Dnah1 Dynein axonemal heavy chain 1 in Rattus norvegicus

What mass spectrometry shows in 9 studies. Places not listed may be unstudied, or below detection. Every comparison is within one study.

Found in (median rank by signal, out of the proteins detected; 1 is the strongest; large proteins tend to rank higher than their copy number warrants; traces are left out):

spermatids  rank 370 of 4200 (1 study)
spermatocytes  rank 420 of 4300 (1 study)
cardiomyocytes  rank 940 of 1500 (1 study)
Sertoli cells  rank 1700 of 4400 (1 study)
testis  rank 2600 of 5600 (1 study)
cerebellar white matter  rank 2700 of 4900 (1 study)
bone marrow mesenchymal stromal cells  rank 3700 of 7300 (1 study)
INS-1 cells  rank 3200 of 5000 (1 study)
kidney  rank 3300 of 5000 (2 studies, 1600 to 5000)

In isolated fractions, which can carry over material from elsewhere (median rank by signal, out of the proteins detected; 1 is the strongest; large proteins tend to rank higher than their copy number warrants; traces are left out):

spermatids, manchette  rank 290 of 1700 (1 study)

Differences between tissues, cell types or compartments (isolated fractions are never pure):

testis vs kidney [Rattus norvegicus]: 2.6× higher (n=4)